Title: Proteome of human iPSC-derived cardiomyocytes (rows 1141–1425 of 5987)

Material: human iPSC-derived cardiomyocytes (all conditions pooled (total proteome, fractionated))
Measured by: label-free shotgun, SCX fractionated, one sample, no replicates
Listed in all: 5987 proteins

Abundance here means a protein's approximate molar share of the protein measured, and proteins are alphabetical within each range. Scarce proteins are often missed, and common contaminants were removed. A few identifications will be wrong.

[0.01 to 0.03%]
ABHD11 (sn-1-specific diacylglycerol lipase ABHD11); ACAD9 (Complex I assembly factor ACAD9, mitochondrial); ACTL6A (Actin-like protein 6A); AIMP2 (Aminoacyl tRNA synthase complex-interacting multifunctional protein 2); AKR7A2 (Aflatoxin B1 aldehyde reductase member 2); ALDH5A1 (Succinate-semialdehyde dehydrogenase, mitochondrial); ALDOC (Fructose-bisphosphate aldolase C); ARCN1 (Coatomer subunit delta); ARL1 (ADP-ribosylation factor-like protein 1); ARPC1A (Actin-related protein 2/3 complex subunit 1A); ARPC5 (Actin-related protein 2/3 complex subunit 5); ASPH (Aspartyl/asparaginyl beta-hydroxylase); ATIC (Bifunctional purine biosynthesis protein ATIC); ATP6V0C (V-type proton ATPase 16 kDa proteolipid subunit c); ATP6V1E1 (V-type proton ATPase subunit E 1); BAK1 (Bcl-2 homologous antagonist/killer); BASP1 (Brain acid soluble protein 1); BCAS2 (Pre-mRNA-splicing factor SPF27); BCLAF1 (Bcl-2-associated transcription factor 1); BSDC1 (BSD domain-containing protein 1); BTF3 (Transcription factor BTF3); C8orf82 (UPF0598 protein C8orf82); CACYBP (Calcyclin-binding protein); CADM1 (Cell adhesion molecule 1); CAPN1 (Calpain-1 catalytic subunit); CAPN2 (Calpain-2 catalytic subunit); CAT (Catalase); CCAR2 (Cell cycle and apoptosis regulator protein 2).
CDC5L (Cell division cycle 5-like protein); CDV3 (Protein CDV3 homolog); CELF2 (CUGBP Elav-like family member 2); CHD4 (Chromodomain-helicase-DNA-binding protein 4); CHID1 (Chitinase domain-containing protein 1); CHMP4B (Charged multivesicular body protein 4b); CHP1 (Calcineurin B homologous protein 1); CLU (Clusterin); CLYBL (Citramalyl-CoA lyase, mitochondrial); COL2A1 (Collagen alpha-1(II) chain); COMMD1 (COMM domain-containing protein 1); COPE (Coatomer subunit epsilon); COPG1 (Coatomer subunit gamma-1); COPS2 (COP9 signalosome complex subunit 2); COPS4 (COP9 signalosome complex subunit 4); CORO1C (Coronin-1C); COX20 (Cytochrome c oxidase assembly protein COX20, mitochondrial); CPVL (Probable serine carboxypeptidase CPVL); CREB1 (Cyclic AMP-responsive element-binding protein 1); CSTF2 (Cleavage stimulation factor subunit 2); CTBP1 (C-terminal-binding protein 1); DARS1 (Aspartate--tRNA ligase, cytoplasmic); DDB1 (DNA damage-binding protein 1); DENND5A (DENN domain-containing protein 5A); DNM1L (Dynamin-1-like protein); DPM3 (Dolichol-phosphate mannosyltransferase subunit 3); DPYSL2 (Dihydropyrimidinase-related protein 2); DYNC1I2 (Cytoplasmic dynein 1 intermediate chain 2).
EDF1 (Endothelial differentiation-related factor 1); EEF1E1 (Eukaryotic translation elongation factor 1 epsilon-1); EIF3A (Eukaryotic translation initiation factor 3 subunit A); EIF3C/EIF3CL (Eukaryotic translation initiation factor 3 subunit C); EIF3D (Eukaryotic translation initiation factor 3 subunit D); EIF3G (Eukaryotic translation initiation factor 3 subunit G); EIF3K (Eukaryotic translation initiation factor 3 subunit K); EIF4E (Eukaryotic translation initiation factor 4E); ELMOD2 (ELMO domain-containing protein 2); EMC6 (ER membrane protein complex subunit 6); ENY2 (Transcription and mRNA export factor ENY2); EPDR1 (Mammalian ependymin-related protein 1); ERP44 (Endoplasmic reticulum resident protein 44); ETHE1 (Persulfide dioxygenase ETHE1, mitochondrial); FARSB (Phenylalanine--tRNA ligase beta subunit); FERMT2 (FERM domain containing kindlin 2); FLNA (Filamin-A); FMC1/LUC7L2 (Protein FMC1 homolog); GAMT (Guanidinoacetate N-methyltransferase); GBE1 (1,4-alpha-glucan-branching enzyme); GCAT (2-amino-3-ketobutyrate coenzyme A ligase, mitochondrial); GGH (Gamma-glutamyl hydrolase); GLB1 (Beta-galactosidase); GM2A (Ganglioside GM2 activator); GNAS (Guanine nucleotide-binding protein G(s) subunit alpha isoforms short); GNB2 (Guanine nucleotide-binding protein G(I)/G(S)/G(T) subunit beta-2); GPATCH11 (G patch domain-containing protein 11); GPX8 (Probable glutathione peroxidase 8).
GRSF1 (G-rich sequence factor 1); H0YHG0 (DnaJ homolog subfamily C member 14); HMGA2 (High mobility group protein HMGI-C); HNRNPUL1 (Heterogeneous nuclear ribonucleoprotein U-like protein 1); IGF2BP2 (Insulin-like growth factor 2 mRNA-binding protein 2); IGFBP2 (Insulin-like growth factor-binding protein 2); IMPDH2 (Inosine-5'-monophosphate dehydrogenase 2); JPH2 (Junctophilin-2); KIF5B (Kinesin-1 heavy chain); LAMB1 (Laminin subunit beta-1); LARS1 (Leucine--tRNA ligase, cytoplasmic); LNPK (Endoplasmic reticulum junction formation protein lunapark); LONP2 (Lon protease homolog 2, peroxisomal); LPP (Lipoma-preferred partner); LRRFIP2 (Leucine-rich repeat flightless-interacting protein 2); LSM4 (U6 snRNA-associated Sm-like protein LSm4); MAGED2 (Melanoma-associated antigen D2); MAGOH (Protein mago nashi homolog); MAP1B (Microtubule-associated protein 1B); MCCC1 (Methylcrotonoyl-CoA carboxylase subunit alpha, mitochondrial); MCM3 (DNA replication licensing factor MCM3); MCM7 (DNA replication licensing factor MCM7); MESD (LRP chaperone MESD); METAP1 (Methionine aminopeptidase 1); MFGE8 (Lactadherin); MKKS (Alternative protein MKKS); MLEC (Malectin); MMUT (Methylmalonyl-CoA mutase, mitochondrial).
MRPL11 (Large ribosomal subunit protein uL11m); MRPL19 (Large ribosomal subunit protein bL19m); MRPL33 (Large ribosomal subunit protein bL33m); MRPL37 (Large ribosomal subunit protein mL37); MRPL4 (Large ribosomal subunit protein uL4m); MRPL48 (Large ribosomal subunit protein mL48); MRPL54 (Large ribosomal subunit protein mL54); MRPS15 (Small ribosomal subunit protein uS15m); MRPS18B (Small ribosomal subunit protein mS40); MRPS23 (Small ribosomal subunit protein mS23); MRPS27 (Small ribosomal subunit protein mS27); MRPS30 (Large ribosomal subunit protein mL65); MRPS31 (Small ribosomal subunit protein mS31); MRPS33 (Small ribosomal subunit protein mS33); MRPS34 (Small ribosomal subunit protein mS34); MRPS9 (Small ribosomal subunit protein uS9m); MSI2 (RNA-binding protein Musashi homolog 2); MTHFD1 (C-1-tetrahydrofolate synthase, cytoplasmic); MTPN (Myotrophin); MYADM (Myeloid-associated differentiation marker); MYO1C (Unconventional myosin-Ic); NDUFAF2 (NADH dehydrogenase [ubiquinone] 1 alpha subcomplex assembly factor 2); NDUFAF3 (NADH dehydrogenase [ubiquinone] 1 alpha subcomplex assembly factor 3); NHP2 (H/ACA ribonucleoprotein complex subunit 2); NSFL1C (NSFL1 cofactor p47); NTPCR (Cancer-related nucleoside-triphosphatase); NUCB1 (Nucleobindin-1); NUDT5 (ADP-sugar pyrophosphatase).
NUMA1 (Nuclear mitotic apparatus protein 1); OLA1 (Obg-like ATPase 1); P4HA1 (Prolyl 4-hydroxylase subunit alpha-1); PABPC4 (Polyadenylate-binding protein 4); PALLD (Palladin); PBXIP1 (Pre-B-cell leukemia transcription factor-interacting protein 1); PCYOX1 (Prenylcysteine oxidase 1); PCYT1A (Choline-phosphate cytidylyltransferase A); PDCD6 (Programmed cell death protein 6); PDCD6IP (Programmed cell death 6-interacting protein); PGAM5 (Serine/threonine-protein phosphatase PGAM5, mitochondrial); PIK3C3 (Phosphatidylinositol 3-kinase catalytic subunit type 3); PIN1 (Peptidyl-prolyl cis-trans isomerase NIMA-interacting 1); PRKAR2B (cAMP-dependent protein kinase type II-beta regulatory subunit); PRKRA (Interferon-inducible double-stranded RNA-dependent protein kinase activator A); PSIP1 (PC4 and SFRS1-interacting protein); PSMB4 (Proteasome subunit beta type-4); PSMD1 (26S proteasome non-ATPase regulatory subunit 1); PSMD12 (26S proteasome non-ATPase regulatory subunit 12); PSMD6 (26S proteasome non-ATPase regulatory subunit 6); PSMD8 (26S proteasome non-ATPase regulatory subunit 8); PYGM (Glycogen phosphorylase, muscle form); QDPR (Dihydropteridine reductase); RAB14 (Ras-related protein Rab-14); RAB21 (Ras-related protein Rab-21); RBM39 (RNA-binding protein 39); RFTN1 (Raftlin); RO60 (RNA-binding protein RO60).
ROMO1 (Reactive oxygen species modulator 1); RPA2 (Replication protein A 32 kDa subunit); RSU1 (Ras suppressor protein 1); RYR2 (Ryanodine receptor 2); S100A1 (Protein S100-A1); SAR1A (Small COPII coat GTPase SAR1A); SEC11A (Signal peptidase complex catalytic subunit SEC11A); SEC23A (Protein transport protein Sec23A); SEC61A1 (Protein transport protein Sec61 subunit alpha isoform 1); SEPTIN1 (Septin-1); SEPTIN11 (Septin-11); SEPTIN8 (Septin-8); SEPTIN9 (Septin-9); SF1 (Splicing factor 1); SF3B3 (Splicing factor 3B subunit 3); SF3B4 (Splicing factor 3B subunit 4); SLC25A20 (Mitochondrial carnitine/acylcarnitine carrier protein); SLC39A7 (Zinc transporter SLC39A7); SLC3A2 (Amino acid transporter heavy chain SLC3A2); SLMAP (Sarcolemmal membrane-associated protein); SMARCC2 (SWI/SNF complex subunit SMARCC2); SMS (Spermine synthase); SNRNP200 (U5 small nuclear ribonucleoprotein 200 kDa helicase); SNRPB2 (U2 small nuclear ribonucleoprotein B''); SNRPF (Small nuclear ribonucleoprotein F); SRPRB (Signal recognition particle receptor subunit beta); SRRT (Serrate RNA effector molecule homolog); TARS1 (Threonine--tRNA ligase 1, cytoplasmic).
TFG (Protein TFG); TLN2 (Talin-2); TMEM41B (Transmembrane protein 41B); TMX1 (Thioredoxin-related transmembrane protein 1); TOP1 (DNA topoisomerase 1); TPP1 (Tripeptidyl-peptidase 1); UBE2V1 (Ubiquitin-conjugating enzyme E2 variant 1); VBP1 (Prefoldin subunit 3); WARS1 (Tryptophan--tRNA ligase, cytoplasmic); XPO1 (Exportin-1); ZYX (Zyxin).

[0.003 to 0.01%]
ACADS (Short-chain specific acyl-CoA dehydrogenase, mitochondrial); ADPRHL1 (ADP-ribosylhydrolase like 1); AP2A1 (AP-2 complex subunit alpha-1); CBX1 (Chromobox protein homolog 1); CCDC141 (Coiled-coil domain-containing protein 141); CLDN6 (Claudin-6); CLIC5 (Chloride intracellular channel protein 5); COPA (Coatomer subunit alpha); COTL1 (Coactosin-like protein); CRMP1 (Dihydropyrimidinase-related protein 1); CSNK1A1 (Casein kinase I isoform alpha); CTSC (Dipeptidyl peptidase 1); CXADR (Coxsackievirus and adenovirus receptor); DCTN1 (Dynactin subunit 1); DDAH2 (Putative hydrolase DDAH2); DDRGK1 (DDRGK domain-containing protein 1); DDX6 (Probable ATP-dependent RNA helicase DDX6); DGLUCY (D-glutamate cyclase, mitochondrial); DNAJC11 (DnaJ homolog subfamily C member 11); DYNC1LI1 (Cytoplasmic dynein 1 light intermediate chain 1); EBP (3-beta-hydroxysteroid-Delta(8),Delta(7)-isomerase); EIF4A2 (Eukaryotic initiation factor 4A-II); EIF5 (Eukaryotic translation initiation factor 5); EIF5B (Eukaryotic translation initiation factor 5B); FARSA (Phenylalanine--tRNA ligase alpha subunit); FUNDC2 (FUN14 domain-containing protein 2); GADD45GIP1 (Large ribosomal subunit protein mL64).
GAR1 (H/ACA ribonucleoprotein complex subunit 1); GDI1 (Rab GDP dissociation inhibitor alpha); GSTM3 (Glutathione S-transferase Mu 3); HK2 (Hexokinase-2); HSDL1 (Inactive hydroxysteroid dehydrogenase-like protein 1); IMPA1 (Inositol monophosphatase 1); LAIR1 (Leukocyte-associated immunoglobulin-like receptor 1); LAMC1 (Laminin subunit gamma-1); LAMP1 (Lysosome-associated membrane glycoprotein 1); LANCL1 (Glutathione S-transferase LANCL1); LMOD2 (Leiomodin-2); LSM6 (U6 snRNA-associated Sm-like protein LSm6); LSM8 (U6 snRNA-associated Sm-like protein LSm8); MAVS (Mitochondrial antiviral-signaling protein); MCM4 (DNA replication licensing factor MCM4); MRPL10 (Large ribosomal subunit protein uL10m); MRPL14 (Large ribosomal subunit protein uL14m); MRPL28 (Large ribosomal subunit protein bL28m); MRPL45 (Large ribosomal subunit protein mL45); MRPL9 (Large ribosomal subunit protein bL9m); NPPA (Natriuretic peptides A); NUP62 (Nuclear pore glycoprotein p62); OBSL1 (Obscurin-like protein 1); PARVA (Alpha-parvin); PCNA (Proliferating cell nuclear antigen); PFDN1 (Prefoldin subunit 1); PHF5A (PHD finger-like domain-containing protein 5A).
PITRM1 (Presequence protease, mitochondrial); PPP1R14C (Protein phosphatase 1 regulatory subunit 14C); PSME3 (Proteasome activator complex subunit 3); PUDP (Pseudouridine-5'-phosphatase); RAB9A (Ras-related protein Rab-9A); REXO2 (Oligoribonuclease, mitochondrial); SARS1 (Serine--tRNA ligase, cytoplasmic); SCAMP1 (Secretory carrier-associated membrane protein 1); SIRT3 (NAD-dependent protein deacetylase sirtuin-3, mitochondrial); SNAP23 (Synaptosomal-associated protein 23); SNAP29 (Synaptosomal-associated protein 29); STRN (Striatin); SYNGR2 (Synaptogyrin-2); TMEM11 (Transmembrane protein 11, mitochondrial); TMEM126A (Transmembrane protein 126A); TOP2B (DNA topoisomerase 2-beta); TXNDC12 (Thioredoxin domain-containing protein 12); UBL5 (Ubiquitin-like protein 5); UBN2 (Ubinuclein-2); UQCC2 (Ubiquinol-cytochrome c reductase complex assembly factor 2); UQCRH/UQCRHL (Cytochrome b-c1 complex subunit 6, mitochondrial); USO1 (General vesicular transport factor p115); XPNPEP1 (Xaa-Pro aminopeptidase 1); YBX3 (Y-box-binding protein 3).